# Saccharomyces cerevisiae YOS1 Protein transport protein YOS1

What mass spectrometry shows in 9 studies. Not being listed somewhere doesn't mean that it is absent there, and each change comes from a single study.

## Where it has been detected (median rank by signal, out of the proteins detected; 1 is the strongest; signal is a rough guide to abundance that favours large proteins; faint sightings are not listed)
- cultured cells | #2200 of 4100 (8 studies, middle half 2000 to 2300)

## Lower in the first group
- desiccated and rehydrated soluble fraction vs total lysate — clarified lysate of Saccharomyces cerevisiae BY4742 cells from log-phase culture — 2-fold (n=3)

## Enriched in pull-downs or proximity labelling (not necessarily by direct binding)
- Phb2-FLAG pull-down vs untagged wild-type control, LDS elution — anti-FLAG pull-downs from lysed mitochondria of Saccharomyces cerevisiae — quantified only in Phb2-FLAG (n=3)